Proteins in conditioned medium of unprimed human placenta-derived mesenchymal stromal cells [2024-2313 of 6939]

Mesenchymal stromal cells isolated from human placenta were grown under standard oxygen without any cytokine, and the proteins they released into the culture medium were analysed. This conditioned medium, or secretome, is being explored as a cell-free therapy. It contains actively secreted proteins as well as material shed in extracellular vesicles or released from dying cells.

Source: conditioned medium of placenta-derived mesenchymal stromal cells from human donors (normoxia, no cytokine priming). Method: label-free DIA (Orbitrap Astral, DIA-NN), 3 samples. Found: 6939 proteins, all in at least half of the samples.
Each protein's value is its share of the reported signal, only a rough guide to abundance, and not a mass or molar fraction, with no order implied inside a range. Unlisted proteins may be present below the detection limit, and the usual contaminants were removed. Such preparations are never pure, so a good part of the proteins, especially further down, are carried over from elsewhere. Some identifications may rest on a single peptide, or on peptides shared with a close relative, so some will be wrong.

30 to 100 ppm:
- ACO2 (Aconitate hydratase, mitochondrial)
- ACTR1B (Beta-centractin)
- ADAMTS1 (A disintegrin and metalloproteinase with thrombospondin motifs 1)
- ADPGK (ADP-dependent glucokinase)
- ASL (Argininosuccinate lyase)
- ATP2B2 (Plasma membrane calcium-transporting ATPase 2)
- BROX (BRO1 domain-containing protein BROX)
- CNRIP1 (CB1 cannabinoid receptor-interacting protein 1)
- CSRP2 (Cysteine and glycine-rich protein 2)
- DAP (Death-associated protein 1)
- FAM91A1 (Protein FAM91A1)
- FAS (Tumor necrosis factor receptor superfamily member 6)
- GALC (Galactocerebrosidase)
- GALE (UDP-glucose 4-epimerase)
- GORASP2 (Golgi reassembly-stacking protein 2)
- GPX8 (Probable glutathione peroxidase 8)
- GSK3A (Glycogen synthase kinase-3 alpha)
- ITFG1 (T-cell immunomodulatory protein)
- KDM1A (Lysine-specific histone demethylase 1A)
- KPNA2 (Importin subunit alpha-1)
- NAT10 (RNA cytidine acetyltransferase)
- NDUFA12 (NADH dehydrogenase [ubiquinone] 1 alpha subcomplex subunit 12)
- NDUFA8 (NADH dehydrogenase [ubiquinone] 1 alpha subcomplex subunit 8)
- P3H3 (Prolyl 3-hydroxylase 3)
- PBDC1 (Protein PBDC1)
- PSPH (Phosphoserine phosphatase)
- SNX9 (Sorting nexin-9)
- SPCS3 (Signal peptidase complex subunit 3)
- SRSF11 (Serine/arginine-rich splicing factor 11)
- SUMO2 (Small ubiquitin-related modifier 2)
- TATDN1 (Deoxyribonuclease TATDN1)
- THRAP3 (Thyroid hormone receptor-associated protein 3)
- TRAPPC4 (Trafficking protein particle complex subunit 4)
- TSNAX (Translin-associated protein X)
- TSPAN9 (Tetraspanin-9)
- UQCRB (Cytochrome b-c1 complex subunit 7)
- VWA1 (von Willebrand factor A domain-containing protein 1)
- ZPR1 (Zinc finger protein ZPR1)

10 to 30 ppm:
- ABI1 (Abl interactor 1)
- ABI3BP (Target of Nesh-SH3)
- ABR (Active breakpoint cluster region-related protein)
- ACTA1 (Actin, alpha skeletal muscle)
- ACTL6A (Actin-like protein 6A)
- ACTR10 (Actin-related protein 10)
- ADI1 (Acireductone dioxygenase)
- AGFG1 (Arf-GAP domain and FG repeat-containing protein 1)
- AKAP12 (A-kinase anchor protein 12)
- AKR1E2 (1,5-anhydro-D-fructose reductase)
- ALDH16A1 (Aldehyde dehydrogenase family 16 member A1)
- AMPD2 (AMP deaminase 2)
- AP1S1 (AP-1 complex subunit sigma-1A)
- APCS (Serum amyloid P-component)
- ARF6 (ADP-ribosylation factor 6)
- ARFGAP3 (ADP-ribosylation factor GTPase-activating protein 3)
- ARHGAP18 (Rho GTPase-activating protein 18)
- ARHGEF1 (Rho guanine nucleotide exchange factor 1)
- ARL2 (ADP-ribosylation factor-like protein 2)
- ARL8B (ADP-ribosylation factor-like protein 8B)
- ARSA (Arylsulfatase A)
- ASNS (Asparagine synthetase [glutamine-hydrolyzing])
- ATAD3A (ATPase family AAA domain-containing protein 3A)
- ATP5MJ (ATP synthase F(0) complex subunit j, mitochondrial)
- ATP5PF (ATP synthase peripheral stalk subunit F6, mitochondrial)
- AZGP1 (Zinc-alpha-2-glycoprotein)
- B4GALT3 (Beta-1,4-galactosyltransferase 3)
- BCHE (Cholinesterase)
- BDNF (Neurotrophic factor BDNF precursor form)
- BRK1 (Protein BRICK1)
- C1QTNF1 (Complement C1q tumor necrosis factor-related protein 1)
- C1QTNF3 (Complement C1q tumor necrosis factor-related protein 3)
- CA12 (Carbonic anhydrase 12)
- CA2 (Carbonic anhydrase 2)
- CALB2 (Calretinin)
- CC2D1B (Coiled-coil and C2 domain-containing protein 1B)
- CD2AP (CD2-associated protein)
- CDKN2AIPNL (CDKN2AIP N-terminal-like protein)
- CERS5 (Ceramide synthase 5)
- CHMP2A (Charged multivesicular body protein 2a)
- CHORDC1 (Cysteine and histidine-rich domain-containing protein 1)
- CHST11 (Carbohydrate sulfotransferase 11)
- CHSY3 (Chondroitin sulfate synthase 3)
- CKAP5 (Cytoskeleton-associated protein 5)
- CLPTM1 (Putative lipid scramblase CLPTM1)
- CNBP (CCHC-type zinc finger nucleic acid binding protein)
- CNOT1 (CCR4-NOT transcription complex subunit 1)
- COL14A1 (Collagen alpha-1(XIV) chain)
- COX7A2 (Cytochrome c oxidase subunit 7A2, mitochondrial)
- CSNK2A1 (Casein kinase II subunit alpha)
- CSTF2 (Cleavage stimulation factor subunit 2)
- CTSK (Cathepsin K)
- CTSO (Cathepsin O)
- CUL4B (Cullin-4B)
- CWC27 (Spliceosome-associated protein CWC27 homolog)
- CYC1 (Cytochrome c1, heme protein, mitochondrial)
- DCTN3 (Dynactin subunit 3)
- DCUN1D1 (DCN1-like protein 1)
- DHCR7 (7-dehydrocholesterol reductase)
- DMBT1 (Scavenger receptor cysteine-rich domain-containing protein DMBT1)
- DNAJB1 (DnaJ homolog subfamily B member 1)
- DRG1 (Developmentally-regulated GTP-binding protein 1)
- DTYMK (Thymidylate kinase)
- DYNC1LI2 (Cytoplasmic dynein 1 light intermediate chain 2)
- DYNLT1 (Dynein light chain Tctex-type 1)
- ECH1 (Delta(3,5)-Delta(2,4)-dienoyl-CoA isomerase, mitochondrial)
- ECPAS (Proteasome adapter and scaffold protein ECM29)
- EDF1 (Endothelial differentiation-related factor 1)
- EFNB1 (Ephrin-B1)
- EHD4 (EH domain-containing protein 4)
- EIF1AX (Eukaryotic translation initiation factor 1A, X-chromosomal)
- EIF2B2 (Translation initiation factor eIF2B subunit beta)
- EMC1 (ER membrane protein complex subunit 1)
- EML4 (Echinoderm microtubule-associated protein-like 4)
- ENAH (Protein enabled homolog)
- FBLIM1 (Filamin-binding LIM protein 1)
- FGF2 (Fibroblast growth factor 2)
- FGL2 (Fibroleukin)
- FLRT2 (Leucine-rich repeat transmembrane protein FLRT2)
- FURIN (Furin)
- GALNT6 (Polypeptide N-acetylgalactosaminyltransferase 6)
- GCSH (Glycine cleavage system H protein, mitochondrial)
- GGPS1 (Geranylgeranyl pyrophosphate synthase)
- GLUL (Glutamine synthetase)
- GPD2 (Glycerol-3-phosphate dehydrogenase, mitochondrial)
- GPX4 (Phospholipid hydroperoxide glutathione peroxidase GPX4)
- GRWD1 (Glutamate-rich WD repeat-containing protein 1)
- GSDME (Gasdermin-E)
- GSTK1 (Glutathione S-transferase kappa 1)
- H6PD (GDH/6PGL endoplasmic bifunctional protein)
- HDGFL3 (Hepatoma-derived growth factor-related protein 3)
- HDHD2 (Haloacid dehalogenase-like hydrolase domain-containing protein 2)
- HECTD3 (E3 ubiquitin-protein ligase HECTD3)
- HIF1AN (Hypoxia-inducible factor 1-alpha inhibitor)
- HLA-B (HLA class I histocompatibility antigen, B alpha chain)
- HM13 (Signal peptide peptidase)
- HMGN2 (Non-histone chromosomal protein HMG-17)
- HMOX1 (Heme oxygenase 1)
- HSD17B12 (Very-long-chain 3-oxoacyl-CoA reductase)
- IDH3A (Isocitrate dehydrogenase [NAD] subunit alpha, mitochondrial)
- IFT25 (Intraflagellar transport protein 25 homolog)
- IGFBP2 (Insulin-like growth factor-binding protein 2)
- IL1B (Interleukin-1 beta)
- IMMT (MICOS complex subunit MIC60)
- ISYNA1 (Inositol-3-phosphate synthase 1)
- JMJD6 (Bifunctional arginine demethylase and lysyl-hydroxylase JMJD6)
- KIF2A (Kinesin-like protein KIF2A)
- L3HYPDH (Trans-3-hydroxy-L-proline dehydratase)
- LAMTOR3 (Ragulator complex protein LAMTOR3)
- LIPA (Lysosomal acid lipase/cholesteryl ester hydrolase)
- LPXN (Leupaxin)
- LRRC40 (Leucine-rich repeat-containing protein 40)
- LRRK1 (Leucine-rich repeat serine/threonine-protein kinase 1)
- LSM5 (U6 snRNA-associated Sm-like protein LSm5)
- LYZ (Lysozyme C)
- MAGT1 (Dolichyl-diphosphooligosaccharide--protein glycosyltransferase subunit MAGT1)
- MAN1B1 (Endoplasmic reticulum mannosyl-oligosaccharide 1,2-alpha-mannosidase)
- MAP1S (Microtubule-associated protein 1S)
- MAP2K2 (Dual specificity mitogen-activated protein kinase kinase 2)
- MAP2K3 (Dual specificity mitogen-activated protein kinase kinase 3)
- MAPRE3 (Microtubule-associated protein RP/EB family member 3)
- MBTPS1 (Membrane-bound transcription factor site-1 protease)
- MEGF8 (Multiple epidermal growth factor-like domains protein 8)
- MEMO1 (Protein MEMO1)
- MME (Neprilysin)
- MPZL1 (Myelin protein zero-like protein 1)
- MRPL49 (Large ribosomal subunit protein mL49)
- MRPS27 (Small ribosomal subunit protein mS27)
- MUCL1 (Mucin-like protein 1)
- MYEF2 (Myelin expression factor 2)
- MYG1 (MYG1 exonuclease)
- MYO10 (Unconventional myosin-X)
- MYO1E (Unconventional myosin-Ie)
- NAA35 (N-alpha-acetyltransferase 35, NatC auxiliary subunit)
- NCEH1 (Neutral cholesterol ester hydrolase 1)
- NDRG3 (Protein NDRG3)
- NDUFA9 (NADH dehydrogenase [ubiquinone] 1 alpha subcomplex subunit 9, mitochondrial)
- NEGR1 (Neuronal growth regulator 1)
- NEXN (Nexilin)
- NMT1 (Glycylpeptide N-tetradecanoyltransferase 1)
- NOTCH2 (Neurogenic locus notch homolog protein 2)
- NPPB (Natriuretic peptides B)
- NUAK2 (NUAK family SNF1-like kinase 2)
- NUFIP2 (FMR1-interacting protein NUFIP2)
- NUMA1 (Nuclear mitotic apparatus protein 1)
- OGDH (2-oxoglutarate dehydrogenase complex component E1)
- OGN (Mimecan)
- P3H4 (Endoplasmic reticulum protein SC65)
- PACS1 (Phosphofurin acidic cluster sorting protein 1)
- PCBP3 (Poly(rC)-binding protein 3)
- PCSK6 (Proprotein convertase subtilisin/kexin type 6)
- PDGFRL (Platelet-derived growth factor receptor-like protein)
- PFDN4 (Prefoldin subunit 4)
- PFKM (ATP-dependent 6-phosphofructokinase, muscle type)
- PHLDB1 (Pleckstrin homology-like domain family B member 1)
- PITHD1 (PITH domain-containing protein 1)
- PKP1 (Plakophilin-1)
- PMVK (Phosphomevalonate kinase)
- POFUT2 (GDP-fucose protein O-fucosyltransferase 2)
- POGLUT3 (Protein O-glucosyltransferase 3)
- POMC (Pro-opiomelanocortin)
- PON2 (Serum paraoxonase/arylesterase 2)
- PPIH (Peptidyl-prolyl cis-trans isomerase H)
- PPP1CC (Serine/threonine-protein phosphatase PP1-gamma catalytic subunit)
- PPP3CB (Serine/threonine-protein phosphatase 2B catalytic subunit beta isoform)
- PREPL (Prolyl endopeptidase-like)
- PRRC1 (Protein PRRC1)
- PSMB8 (Proteasome subunit beta type-8)
- PSMB9 (Proteasome subunit beta type-9)
- PSMG1 (Proteasome assembly chaperone 1)
- PTGES (Prostaglandin E synthase)
- PTGFRN (Prostaglandin F2 receptor negative regulator)
- PURB (Transcriptional regulator protein Pur-beta)
- PWP1 (Periodic tryptophan protein 1 homolog)
- PXN (Paxillin)
- PYCR3 (Pyrroline-5-carboxylate reductase 3)
- RAB23 (Ras-related protein Rab-23)
- RAB32 (Ras-related protein Rab-32)
- RAB34 (Ras-related protein Rab-34)
- RAB5A (Ras-related protein Rab-5A)
- RAB8A (Ras-related protein Rab-8A)
- RBMS2 (RNA-binding motif, single-stranded-interacting protein 2)
- RHOT2 (Mitochondrial Rho GTPase 2)
- RIC8A (Chaperone Ric-8A)
- RNPS1 (RNA-binding protein with serine-rich domain 1)
- RPS4Y1 (Small ribosomal subunit protein eS4, Y isoform 1)
- RRP9 (U3 small nucleolar RNA-interacting protein 2)
- S100A8 (Protein S100-A8)
- SDC1 (Syndecan-1)
- SDF2 (Stromal cell-derived factor 2)
- SEC16A (Protein transport protein Sec16A)
- SEC24A (Protein transport protein Sec24A)
- SEC63 (Translocation protein SEC63 homolog)
- SEMA4B (Semaphorin-4B)
- SEPTIN10 (Septin-10)
- SERPINA12 (Serpin A12)
- SH3D19 (SH3 domain-containing protein 19)
- SIRPA (Tyrosine-protein phosphatase non-receptor type substrate 1)
- SKIC8 (Superkiller complex protein 8)
- SLC39A14 (Metal cation symporter ZIP14)
- SLC4A4 (Electrogenic sodium bicarbonate cotransporter 1)
- SLC7A5 (Large neutral amino acids transporter small subunit 1)
- SLIT2 (Slit homolog 2 protein)
- SMAD3 (Mothers against decapentaplegic homolog 3)
- SMAD4 (Mothers against decapentaplegic homolog 4)
- SMARCD2 (SWI/SNF-related matrix-associated actin-dependent regulator of chromatin subfamily D member 2)
- SMYD5 (Protein-lysine N-trimethyltransferase SMYD5)
- SNX27 (Sorting nexin-27)
- SRPK1 (SRSF protein kinase 1)
- SRPRA (Signal recognition particle receptor subunit alpha)
- SRPRB (Signal recognition particle receptor subunit beta)
- SRSF5 (Serine/arginine-rich splicing factor 5)
- ST6GALNAC5 (Alpha-N-acetylgalactosaminide alpha-2,6-sialyltransferase 5)
- STAM (Signal transducing adapter molecule 1)
- STAT3 (Signal transducer and activator of transcription 3)
- STAU1 (Double-stranded RNA-binding protein Staufen homolog 1)
- STK10 (Serine/threonine-protein kinase 10)
- STK38 (Serine/threonine-protein kinase 38)
- SUCLA2 (Succinate--CoA ligase [ADP-forming] subunit beta, mitochondrial)
- TAGLN3 (Transgelin-3)
- TBCD (Tubulin-specific chaperone D)
- TBCK (TBC domain-containing protein kinase-like protein)
- TES (Testin)
- TJP2 (Tight junction protein 2)
- TM9SF3 (Transmembrane 9 superfamily member 3)
- TMED4 (Transmembrane emp24 domain-containing protein 4)
- TMEM167A (Protein kish-A)
- TMEM33 (Transmembrane protein 33)
- TMEM43 (Transmembrane protein 43)
- TNFRSF10B (Tumor necrosis factor receptor superfamily member 10B)
- TOP1 (DNA topoisomerase 1)
- TOR1AIP1 (Torsin-1A-interacting protein 1)
- TRIOBP (TRIO and F-actin-binding protein)
- TRPC4/TRPC5 (Short transient receptor potential channel 4)
- TSG101 (Tumor susceptibility gene 101 protein)
- TSPAN14 (Tetraspanin-14)
- UBE2R2 (Ubiquitin-conjugating enzyme E2 R2)
- UBE2Z (Ubiquitin-conjugating enzyme E2 Z)
- UBFD1 (Ubiquitin domain-containing protein UBFD1)
- UBL5 (Ubiquitin-like protein 5)
- UBQLN1 (Ubiquilin-1)
- UBXN4 (UBX domain-containing protein 4)
- UQCRFS1 (Cytochrome b-c1 complex subunit Rieske, mitochondrial)
- USP15 (Ubiquitin carboxyl-terminal hydrolase 15)
- USP39 (Ubiquitin carboxyl-terminal hydrolase 39)
- VAMP7 (Vesicle-associated membrane protein 7)
- VNN2 (Pantetheine hydrolase VNN2)
- WDR44 (WD repeat-containing protein 44)
- WDR47 (WD repeat-containing protein 47)
- WDR81 (WD repeat-containing protein 81)
- XPO7 (Exportin-7)
- ZWILCH (Protein zwilch homolog)